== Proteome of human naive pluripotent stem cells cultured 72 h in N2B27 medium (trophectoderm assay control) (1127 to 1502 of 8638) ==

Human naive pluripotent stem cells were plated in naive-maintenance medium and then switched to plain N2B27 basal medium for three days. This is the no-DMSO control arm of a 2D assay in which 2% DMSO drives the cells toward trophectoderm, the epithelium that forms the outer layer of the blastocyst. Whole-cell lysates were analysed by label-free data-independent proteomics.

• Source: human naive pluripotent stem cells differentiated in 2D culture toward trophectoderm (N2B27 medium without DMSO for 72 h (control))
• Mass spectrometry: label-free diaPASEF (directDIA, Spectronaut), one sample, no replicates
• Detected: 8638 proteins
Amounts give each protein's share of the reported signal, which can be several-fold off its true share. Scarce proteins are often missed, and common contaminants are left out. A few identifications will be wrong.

• ATAD3B ATPase family AAA domain-containing protein 3B; 140 ppm
• CTSB Cathepsin B; 140 ppm
• AK2 Adenylate kinase 2, mitochondrial; 140 ppm
• BCAT1 Branched-chain-amino-acid aminotransferase, cytosolic; 140 ppm
• WDR3 WD repeat-containing protein 3; 140 ppm
• IPO5 Importin-5; 140 ppm
• NOA1 Nitric oxide-associated protein 1; 140 ppm
• BRIX1 Ribosome biogenesis protein BRX1 homolog; 140 ppm
• PPP2R2A Serine/threonine-protein phosphatase 2A 55 kDa regulatory subunit B alpha isoform; 140 ppm
• POLR1F DNA-directed RNA polymerase I subunit RPA43; 140 ppm
• CD2AP CD2-associated protein; 140 ppm
• ENAH Protein enabled homolog; 140 ppm
• MLEC Malectin; 140 ppm
• PDCD11 Protein RRP5 homolog; 140 ppm
• SEC24C Protein transport protein Sec24C; 140 ppm
• UBXN1 UBX domain-containing protein 1; 140 ppm
• WDHD1 WD repeat and HMG-box DNA-binding protein 1; 140 ppm
• ARPC5L Actin-related protein 2/3 complex subunit 5-like protein; 140 ppm
• PPP5C Serine/threonine-protein phosphatase 5; 140 ppm
• CTPS1 CTP synthase 1; 140 ppm
• TWF2 Twinfilin-2; 140 ppm
• TAX1BP3 Tax1-binding protein 3; 140 ppm
• NRAS GTPase NRas; 140 ppm
• POU5F1 POU domain, class 5, transcription factor 1; 140 ppm
• THOP1 Thimet oligopeptidase; 140 ppm
• FAF2 FAS-associated factor 2; 140 ppm
• CLDN4 Claudin-4; 140 ppm
• NUDCD1 NudC domain-containing protein 1; 140 ppm
• PODXL Podocalyxin; 140 ppm
• ELAC2 Zinc phosphodiesterase ELAC protein 2; 140 ppm
• SEC61A1 Protein transport protein Sec61 subunit alpha isoform 1; 140 ppm
• NOMO3/NOMO2 BOS complex subunit NOMO3; 140 ppm
• GRSF1 G-rich sequence factor 1; 140 ppm
• ATP6V1B2 V-type proton ATPase subunit B, brain isoform; 140 ppm
• UTP4 U3 small nucleolar RNA-associated protein 4 homolog; 140 ppm
• ASCC3 Activating signal cointegrator 1 complex subunit 3; 140 ppm
• UBAP2L Ubiquitin-associated protein 2-like; 140 ppm
• OGA Protein O-GlcNAcase; 140 ppm
• NDUFA13 NADH dehydrogenase [ubiquinone] 1 alpha subcomplex subunit 13; 140 ppm
• SEC23B Protein transport protein Sec23B; 140 ppm
• DIS3 Exosome complex exonuclease RRP44; 140 ppm
• UBL5 Ubiquitin-like protein 5; 140 ppm
• SF3A2 Splicing factor 3A subunit 2; 140 ppm
• CYP2S1 Cytochrome P450 2S1; 140 ppm
• HNRNPUL2 Heterogeneous nuclear ribonucleoprotein U-like protein 2; 140 ppm
• DHX29 ATP-dependent RNA helicase DHX29; 140 ppm
• TFAM Transcription factor A, mitochondrial; 140 ppm
• MACF1 Microtubule-actin cross-linking factor 1, isoforms 1/2/3/4/5; 140 ppm
• GPX1 Glutathione peroxidase 1; 140 ppm
• SLC25A1 Tricarboxylate transport protein, mitochondrial; 140 ppm
• RNH1 Ribonuclease inhibitor; 140 ppm
• FADS2 Acyl-CoA 6-desaturase; 140 ppm
• LSR Lipolysis-stimulated lipoprotein receptor; 140 ppm
• TNPO3 Transportin-3; 140 ppm
• NDUFS2 NADH dehydrogenase [ubiquinone] iron-sulfur protein 2, mitochondrial; 140 ppm
• TUBB1 Tubulin beta-1 chain; 140 ppm
• RIF1 Telomere-associated protein RIF1; 140 ppm
• ZNF33B Zinc finger protein 33B; 140 ppm
• WDR18 WD repeat-containing protein 18; 140 ppm
• RRP1B Ribosomal RNA processing protein 1 homolog B; 140 ppm
• NASP Nuclear autoantigenic sperm protein; 140 ppm
• CTBP1 C-terminal-binding protein 1; 140 ppm
• GNA13 Guanine nucleotide-binding protein subunit alpha-13; 130 ppm
• RBM17 Splicing factor 45; 130 ppm
• SSR1 Translocon-associated protein subunit alpha; 130 ppm
• SUPT5H Transcription elongation factor SPT5; 130 ppm
• ACAT1 Acetyl-CoA acetyltransferase, mitochondrial; 130 ppm
• RAB21 Ras-related protein Rab-21; 130 ppm
• SCD Stearoyl-CoA desaturase; 130 ppm
• PROCR Endothelial protein C receptor; 130 ppm
• ACTL6A Actin-like protein 6A; 130 ppm
• DNM1L Dynamin-1-like protein; 130 ppm
• DHX8 ATP-dependent RNA helicase DHX8; 130 ppm
• CAMK2D Calcium/calmodulin-dependent protein kinase type II subunit delta; 130 ppm
• EMD Emerin; 130 ppm
• FUBP3 Far upstream element-binding protein 3; 130 ppm
• NCAPH Condensin complex subunit 2; 130 ppm
• NFKB2 Nuclear factor NF-kappa-B p100 subunit; 130 ppm
• SEC63 Translocation protein SEC63 homolog; 130 ppm
• CRABP2 Cellular retinoic acid-binding protein 2; 130 ppm
• RBM12 RNA-binding protein 12; 130 ppm
• DARS2 Aspartate--tRNA ligase, mitochondrial; 130 ppm
• ARL1 ADP-ribosylation factor-like protein 1; 130 ppm
• RDH11 Retinol dehydrogenase 11; 130 ppm
• TOMM20 Mitochondrial import receptor subunit TOM20 homolog; 130 ppm
• RFC4 Replication factor C subunit 4; 130 ppm
• GET4 Golgi to ER traffic protein 4 homolog; 130 ppm
• PTPA Serine/threonine-protein phosphatase 2A activator; 130 ppm
• CHCHD2 Coiled-coil-helix-coiled-coil-helix domain-containing protein 2; 130 ppm
• GJA1 Gap junction alpha-1 protein; 130 ppm
• U2SURP U2 snRNP-associated SURP motif-containing protein; 130 ppm
• PSMD5 26S proteasome non-ATPase regulatory subunit 5; 130 ppm
• MRPS18A Large ribosomal subunit protein mL66; 130 ppm
• CTNNBL1 Beta-catenin-like protein 1; 130 ppm
• ARGLU1 Arginine and glutamate-rich protein 1; 130 ppm
• IST1 IST1 homolog; 130 ppm
• EIF2A Eukaryotic translation initiation factor 2A; 130 ppm
• EPB41L2 Band 4.1-like protein 2; 130 ppm
• THUMPD1 THUMP domain-containing protein 1; 130 ppm
• GET3 ATPase GET3; 130 ppm
• CCAR1 Cell division cycle and apoptosis regulator protein 1; 130 ppm
• CAPZA2 F-actin-capping protein subunit alpha-2; 130 ppm
• SACM1L Phosphatidylinositol-3-phosphatase SAC1; 130 ppm
• SART3 Spliceosome associated factor 3, U4/U6 recycling protein; 130 ppm
• PGAM5 Serine/threonine-protein phosphatase PGAM5, mitochondrial; 130 ppm
• VPS35 Vacuolar protein sorting-associated protein 35; 130 ppm
• DDX23 Probable ATP-dependent RNA helicase DDX23; 130 ppm
• PNO1 RNA-binding protein PNO1; 130 ppm
• TES Testin; 130 ppm
• NSFL1C NSFL1 cofactor p47; 130 ppm
• TXNDC9 Thioredoxin domain-containing protein 9; 130 ppm
• GRWD1 Glutamate-rich WD repeat-containing protein 1; 130 ppm
• KPNA6 Importin subunit alpha-7; 130 ppm
• PFN2 Profilin-2; 130 ppm
• ARPC5 Actin-related protein 2/3 complex subunit 5; 130 ppm
• ISG15 Ubiquitin-like protein ISG15; 130 ppm
• TRA2A Transformer-2 protein homolog alpha; 130 ppm
• TCEA2 Transcription elongation factor A protein 2; 130 ppm
• SEC11A Signal peptidase complex catalytic subunit SEC11A; 130 ppm
• NUCKS1 Nuclear ubiquitous casein and cyclin-dependent kinase substrate 1; 130 ppm
• CELSR1 Cadherin EGF LAG seven-pass G-type receptor 1; 130 ppm
• SGK3 Serine/threonine-protein kinase Sgk3; 130 ppm
• BCCIP BRCA2 and CDKN1A-interacting protein; 130 ppm
• UAP1L1 UDP-N-acetylhexosamine pyrophosphorylase-like protein 1; 130 ppm
• NACC1 Nucleus accumbens-associated protein 1; 130 ppm
• AHCTF1 Protein ELYS; 130 ppm
• AFG3L2 Mitochondrial inner membrane m-AAA protease component AFG3L2; 130 ppm
• DDX27 Probable ATP-dependent RNA helicase DDX27; 130 ppm
• TPM3 Tropomyosin alpha-3 chain; 130 ppm
• FTSJ3 pre-rRNA 2'-O-ribose RNA methyltransferase FTSJ3; 130 ppm
• SLC25A13 Electrogenic aspartate/glutamate antiporter SLC25A13, mitochondrial; 130 ppm
• SPCS2 Signal peptidase complex subunit 2; 130 ppm
• CARM1 Histone-arginine methyltransferase CARM1; 130 ppm
• TSR1 Pre-rRNA-processing protein TSR1 homolog; 130 ppm
• RPF2 Ribosome production factor 2 homolog; 130 ppm
• CUL4B Cullin-4B; 120 ppm
• HADH Hydroxyacyl-coenzyme A dehydrogenase, mitochondrial; 120 ppm
• SEPTIN11 Septin-11; 120 ppm
• CSTF3 Cleavage stimulation factor subunit 3; 120 ppm
• CAMSAP2 Calmodulin-regulated spectrin-associated protein 2; 120 ppm
• RAB14 Ras-related protein Rab-14; 120 ppm
• UBE2V2 Ubiquitin-conjugating enzyme E2 variant 2; 120 ppm
• SMARCA4 SWI/SNF-related matrix-associated actin-dependent regulator of chromatin subfamily A member 4; 120 ppm
• ENO2 Gamma-enolase; 120 ppm
• SRSF9 Serine/arginine-rich splicing factor 9; 120 ppm
• DAD1 Dolichyl-diphosphooligosaccharide--protein glycosyltransferase subunit DAD1; 120 ppm
• JUP Junction plakoglobin; 120 ppm
• SLC29A1 Equilibrative nucleoside transporter 1; 120 ppm
• HDGF Hepatoma-derived growth factor; 120 ppm
• EIF4G3 Eukaryotic translation initiation factor 4 gamma 3; 120 ppm
• DPPA4 Developmental pluripotency-associated protein 4; 120 ppm
• VTA1 Vacuolar protein sorting-associated protein VTA1 homolog; 120 ppm
• DDX42 ATP-dependent RNA helicase DDX42; 120 ppm
• ARHGAP1 Rho GTPase-activating protein 1; 120 ppm
• RAB35 Ras-related protein Rab-35; 120 ppm
• EDC4 Enhancer of mRNA-decapping protein 4; 120 ppm
• POLR2E DNA-directed RNA polymerases I, II, and III subunit RPABC1; 120 ppm
• SNW1 SNW domain-containing protein 1; 120 ppm
• CPSF3 Cleavage and polyadenylation specificity factor subunit 3; 120 ppm
• RAB3C Ras-related protein Rab-3C; 120 ppm
• DNAJB11 DnaJ homolog subfamily B member 11; 120 ppm
• PSPH Phosphoserine phosphatase; 120 ppm
• KIF2C Kinesin-like protein KIF2C; 120 ppm
• RGPD8 RANBP2-like and GRIP domain-containing protein 8; 120 ppm
• TJP1 Tight junction protein 1; 120 ppm
• SDHA Succinate dehydrogenase [ubiquinone] flavoprotein subunit, mitochondrial; 120 ppm
• USP39 Ubiquitin carboxyl-terminal hydrolase 39; 120 ppm
• HMGN2 Non-histone chromosomal protein HMG-17; 120 ppm
• NUP107 Nuclear pore complex protein Nup107; 120 ppm
• IDE Insulin-degrading enzyme; 120 ppm
• NUP50 Nuclear pore complex protein Nup50; 120 ppm
• PACSIN2 Protein kinase C and casein kinase substrate in neurons protein 2; 120 ppm
• NUP133 Nuclear pore complex protein Nup133; 120 ppm
• PELP1 Proline-, glutamic acid- and leucine-rich protein 1; 120 ppm
• ZW10 Centromere/kinetochore protein zw10 homolog; 120 ppm
• UBE2D3 Ubiquitin-conjugating enzyme E2 D3; 120 ppm
• GALE UDP-glucose 4-epimerase; 120 ppm
• UMPS Uridine 5'-monophosphate synthase; 120 ppm
• ATP5F1E/ATP5F1EP2 ATP synthase F(1) complex subunit epsilon, mitochondrial; 120 ppm
• TMCO1 Calcium load-activated calcium channel; 120 ppm
• YTHDF2 YTH domain-containing family protein 2; 120 ppm
• PRPF6 Pre-mRNA-processing factor 6; 120 ppm
• PPIG Peptidyl-prolyl cis-trans isomerase G; 120 ppm
• ENY2 Transcription and mRNA export factor ENY2; 120 ppm
• BLTP2 Bridge-like lipid transfer protein family member 2; 120 ppm
• TBCE Tubulin-specific chaperone E; 120 ppm
• IK Protein Red; 120 ppm
• NDUFS3 NADH dehydrogenase [ubiquinone] iron-sulfur protein 3, mitochondrial; 120 ppm
• RACGAP1 Rac GTPase-activating protein 1; 120 ppm
• NTPCR Cancer-related nucleoside-triphosphatase; 120 ppm
• MACROH2A1 Core histone macro-H2A.1; 120 ppm
• NLN Neurolysin, mitochondrial; 120 ppm
• CAPN1 Calpain-1 catalytic subunit; 120 ppm
• NOC2L Nucleolar complex protein 2 homolog; 120 ppm
• EXOSC2 Exosome complex component RRP4; 120 ppm
• MYH14 Myosin-14; 120 ppm
• NDUFB10 NADH dehydrogenase [ubiquinone] 1 beta subcomplex subunit 10; 120 ppm
• WBP11 WW domain-binding protein 11; 120 ppm
• FAM98B Protein FAM98B; 120 ppm
• EBP 3-beta-hydroxysteroid-Delta(8),Delta(7)-isomerase; 120 ppm
• IMP3 U3 small nucleolar ribonucleoprotein protein IMP3; 120 ppm
• RBFOX2 RNA binding protein fox-1 homolog 2; 120 ppm
• BAZ1B Tyrosine-protein kinase BAZ1B; 120 ppm
• MYO1B Unconventional myosin-Ib; 120 ppm
• IPO4 Importin-4; 120 ppm
• WRNIP1 ATPase WRNIP1; 120 ppm
• CRMP1 Dihydropyrimidinase-related protein 1; 120 ppm
• KDM1A Lysine-specific histone demethylase 1A; 120 ppm
• SMC1A Structural maintenance of chromosomes protein 1A; 120 ppm
• NOP10 H/ACA ribonucleoprotein complex subunit 3; 120 ppm
• NUP160 Nuclear pore complex protein Nup160; 120 ppm
• PGM2L1 Glucose 1,6-bisphosphate synthase; 120 ppm
• UTP6 U3 small nucleolar RNA-associated protein 6 homolog; 120 ppm
• RRP1 Ribosomal RNA processing protein 1 homolog A; 120 ppm
• FIP1L1 Pre-mRNA 3'-end-processing factor FIP1; 120 ppm
• NARS2 Asparaginyl-tRNA synthetase; 120 ppm
• MYG1 MYG1 exonuclease; 120 ppm
• UBE2C Ubiquitin-conjugating enzyme E2 C; 120 ppm
• PTBP2 Polypyrimidine tract-binding protein 2; 120 ppm
• POLDIP3 Polymerase delta-interacting protein 3; 120 ppm
• MTA2 Metastasis-associated protein MTA2; 110 ppm
• HSP90AA4P Putative heat shock protein HSP 90-alpha A4; 110 ppm
• MTHFD1L Monofunctional C1-tetrahydrofolate synthase, mitochondrial; 110 ppm
• SNRNP40 U5 small nuclear ribonucleoprotein 40 kDa protein; 110 ppm
• LIG3 DNA ligase 3; 110 ppm
• CWF19L1 CWF19-like protein 1; 110 ppm
• HKDC1 Hexokinase HKDC1; 110 ppm
• WDR36 WD repeat-containing protein 36; 110 ppm
• AASDHPPT L-aminoadipate-semialdehyde dehydrogenase-phosphopantetheinyl transferase; 110 ppm
• COPS3 COP9 signalosome complex subunit 3; 110 ppm
• ARL3 ADP-ribosylation factor-like protein 3; 110 ppm
• AP2S1 AP-2 complex subunit sigma; 110 ppm
• MX1 Interferon-induced GTP-binding protein Mx1; 110 ppm
• HNRNPH2 Heterogeneous nuclear ribonucleoprotein H2; 110 ppm
• EXOC3 Exocyst complex component 3; 110 ppm
• KIF14 Kinesin-like protein KIF14; 110 ppm
• PRMT7 Protein arginine N-methyltransferase 7; 110 ppm
• MANF Mesencephalic astrocyte-derived neurotrophic factor; 110 ppm
• NGDN Neuroguidin; 110 ppm
• LSM4 U6 snRNA-associated Sm-like protein LSm4; 110 ppm
• MGST3 Glutathione S-transferase 3, mitochondrial; 110 ppm
• POLR1C DNA-directed RNA polymerases I and III subunit RPAC1; 110 ppm
• NAA10 N-alpha-acetyltransferase 10; 110 ppm
• HIP1R Huntingtin-interacting protein 1-related protein; 110 ppm
• IARS2 Isoleucine--tRNA ligase, mitochondrial; 110 ppm
• MTA3 Metastasis-associated protein MTA3; 110 ppm
• SRP54 Signal recognition particle subunit SRP54; 110 ppm
• TLE3 Transducin-like enhancer protein 3; 110 ppm
• MYDGF Myeloid-derived growth factor; 110 ppm
• UQCR10 Cytochrome b-c1 complex subunit 9; 110 ppm
• PDS5A Sister chromatid cohesion protein PDS5 homolog A; 110 ppm
• SDCBP Syntenin-1; 110 ppm
• VPS26A Vacuolar protein sorting-associated protein 26A; 110 ppm
• ARX Homeobox protein ARX; 110 ppm
• RPL7L1 Ribosomal protein uL30-like; 110 ppm
• CTNNB1 Catenin beta-1; 110 ppm
• PPA2 Inorganic pyrophosphatase 2, mitochondrial; 110 ppm
• SSNA1 Microtubule nucleation factor SSNA1; 110 ppm
• HSPBP1 Hsp70-binding protein 1; 110 ppm
• PRRC1 Protein PRRC1; 110 ppm
• NUP35 Nucleoporin NUP35; 110 ppm
• GMFG Glia maturation factor gamma; 110 ppm
• PRDX4 Peroxiredoxin-4; 110 ppm
• NAGK N-acetyl-D-glucosamine kinase; 110 ppm
• NUP153 Nuclear pore complex protein Nup153; 110 ppm
• TUBAL3 Tubulin alpha chain-like 3; 110 ppm
• EIF1 Eukaryotic translation initiation factor 1; 110 ppm
• TIGAR Fructose-2,6-bisphosphatase TIGAR; 110 ppm
• HMOX1 Heme oxygenase 1; 110 ppm
• CPSF7 Cleavage and polyadenylation specificity factor subunit 7; 110 ppm
• CCNB1 G2/mitotic-specific cyclin-B1; 110 ppm
• PRKRIP1 PRKR-interacting protein 1; 110 ppm
• FAM162A Protein FAM162A; 110 ppm
• NOL11 Nucleolar protein 11; 110 ppm
• TFPT TCF3 fusion partner; 110 ppm
• EXOSC5 Exosome complex component RRP46; 110 ppm
• SAMM50 Sorting and assembly machinery component 50 homolog; 110 ppm
• CTH Cystathionine gamma-lyase; 110 ppm
• ANK3 Ankyrin-3; 110 ppm
• SCFD1 Sec1 family domain-containing protein 1; 110 ppm
• DAG1 Dystroglycan 1; 110 ppm
• HCCS Holocytochrome c-type synthase; 110 ppm
• ARL8B ADP-ribosylation factor-like protein 8B; 110 ppm
• PRPF3 U4/U6 small nuclear ribonucleoprotein Prp3; 110 ppm
• PPP2R5D Serine/threonine-protein phosphatase 2A 56 kDa regulatory subunit delta isoform; 110 ppm
• POR NADPH--cytochrome P450 reductase; 110 ppm
• HSD17B11 Estradiol 17-beta-dehydrogenase 11; 110 ppm
• AUP1 Lipid droplet-regulating VLDL assembly factor AUP1; 110 ppm
• GFM1 Elongation factor G, mitochondrial; 110 ppm
• PRKAR2A cAMP-dependent protein kinase type II-alpha regulatory subunit; 110 ppm
• H2BC20P/H2BC19P Putative histone H2B type 2-C; 110 ppm
• UTP15 U3 small nucleolar RNA-associated protein 15 homolog; 110 ppm
• PQBP1 Polyglutamine-binding protein 1; 110 ppm
• PTGR1 Prostaglandin reductase 1; 110 ppm
• ATP5MJ ATP synthase F(0) complex subunit j, mitochondrial; 110 ppm
• UTP18 U3 small nucleolar RNA-associated protein 18 homolog; 110 ppm
• APMAP Adipocyte plasma membrane-associated protein; 110 ppm
• DYNC1LI2 Cytoplasmic dynein 1 light intermediate chain 2; 110 ppm
• PCYOX1 Prenylcysteine oxidase 1; 110 ppm
• INTS13 Integrator complex subunit 13; 110 ppm
• SQLE Squalene monooxygenase; 110 ppm
• C11orf98 Uncharacterized protein C11orf98; 110 ppm
• YY1 Transcriptional repressor protein YY1; 100 ppm
• PWP2 Periodic tryptophan protein 2 homolog; 100 ppm
• ALDH3A2 Aldehyde dehydrogenase family 3 member A2; 100 ppm
• ZC3H15 Zinc finger CCCH domain-containing protein 15; 100 ppm
• NUP43 Nucleoporin Nup43; 100 ppm
• XPO7 Exportin-7; 100 ppm
• HACD3 Very-long-chain (3R)-3-hydroxyacyl-CoA dehydratase 3; 100 ppm
• UBE2Z Ubiquitin-conjugating enzyme E2 Z; 100 ppm
• BOP1 Ribosome biogenesis protein BOP1; 100 ppm
• NIP7 60S ribosome subunit biogenesis protein NIP7 homolog; 100 ppm
• SLTM SAFB-like transcription modulator; 100 ppm
• WDR75 WD repeat-containing protein 75; 100 ppm
• NUSAP1 Nucleolar and spindle-associated protein 1; 100 ppm
• P4HA1 Prolyl 4-hydroxylase subunit alpha-1; 100 ppm
• TOPORS E3 ubiquitin-protein ligase Topors; 100 ppm
• CSTF1 Cleavage stimulation factor subunit 1; 100 ppm
• VBP1 Prefoldin subunit 3; 100 ppm
• PMPCB Mitochondrial-processing peptidase subunit beta; 100 ppm
• ARF5 ADP-ribosylation factor 5; 100 ppm
• ERLIN2 Erlin-2; 100 ppm
• CNOT1 CCR4-NOT transcription complex subunit 1; 100 ppm
• SCAF8 SR-related and CTD-associated factor 8; 100 ppm
• TMED2 Transmembrane emp24 domain-containing protein 2; 100 ppm
• CMBL Carboxymethylenebutenolidase homolog; 100 ppm
• CBX5 Chromobox protein homolog 5; 100 ppm
• HK2 Hexokinase-2; 100 ppm
• EIF1AX Eukaryotic translation initiation factor 1A, X-chromosomal; 100 ppm
• TRNT1 CCA tRNA nucleotidyltransferase 1, mitochondrial; 100 ppm
• GTF3C5 General transcription factor 3C polypeptide 5; 100 ppm
• GLG1 Golgi apparatus protein 1; 100 ppm
• SNRPF Small nuclear ribonucleoprotein F; 100 ppm
• CHMP4B Charged multivesicular body protein 4b; 100 ppm
• OCIAD1 OCIA domain-containing protein 1; 100 ppm
• ETFB Electron transfer flavoprotein subunit beta; 100 ppm
• PUM3 Pumilio homolog 3; 100 ppm
• PAFAH1B2 Platelet-activating factor acetylhydrolase IB subunit alpha2; 100 ppm
• SHC1 SHC-transforming protein 1; 100 ppm
• ASRGL1 Isoaspartyl peptidase/L-asparaginase; 100 ppm
• CRPPA D-ribitol-5-phosphate cytidylyltransferase; 100 ppm
• PDXDC1 Pyridoxal-dependent decarboxylase domain-containing protein 1; 100 ppm
• ADISSP Adipose-secreted signaling protein; 100 ppm
• RAE1 mRNA export factor RAE1; 100 ppm
• NCBP2AS2 Protein NCBP2AS2; 100 ppm
• SMPD4 Sphingomyelin phosphodiesterase 4; 100 ppm
• SMS Spermine synthase; 100 ppm
• HERC2 E3 ubiquitin-protein ligase HERC2; 100 ppm
• NRDC Nardilysin; 100 ppm
• CSNK1A1 Casein kinase I isoform alpha; 100 ppm
• RBPMS2 RNA-binding protein with multiple splicing 2; 100 ppm
• CCDC6 Coiled-coil domain-containing protein 6; 100 ppm
• RSU1 Ras suppressor protein 1; 100 ppm
• NPM3 Nucleoplasmin-3; 100 ppm
• AAAS Aladin; 100 ppm
• CTSC Dipeptidyl peptidase 1; 100 ppm
• VAPB Vesicle-associated membrane protein-associated protein B/C; 100 ppm
• NTMT1 N-terminal Xaa-Pro-Lys N-methyltransferase 1; 100 ppm
• ATP5PD ATP synthase peripheral stalk subunit d, mitochondrial; 100 ppm
• PAPSS1 Bifunctional 3'-phosphoadenosine 5'-phosphosulfate synthase 1; 100 ppm
• MSTO1 Protein misato homolog 1; 100 ppm
• ATXN10 Ataxin-10; 100 ppm
• PDXK Pyridoxal kinase; 100 ppm
• TRIR Telomerase RNA component interacting RNase; 100 ppm
• MTCH2 Mitochondrial carrier homolog 2; 99 ppm
• CYFIP1 Cytoplasmic FMR1-interacting protein 1; 99 ppm
• TMEM97 Sigma intracellular receptor 2; 99 ppm
• DNAH6 Dynein axonemal heavy chain 6; 99 ppm
• PSME2 Proteasome activator complex subunit 2; 99 ppm
• KTN1 Kinectin; 99 ppm
• GATAD2A Transcriptional repressor p66-alpha; 99 ppm
• DPP3 Dipeptidyl peptidase 3; 99 ppm
• SMC3 Structural maintenance of chromosomes protein 3; 99 ppm
• NUP54 Nucleoporin p54; 99 ppm
• EXOSC6 Exosome complex component MTR3; 99 ppm
• RPRD2 Regulation of nuclear pre-mRNA domain-containing protein 2; 99 ppm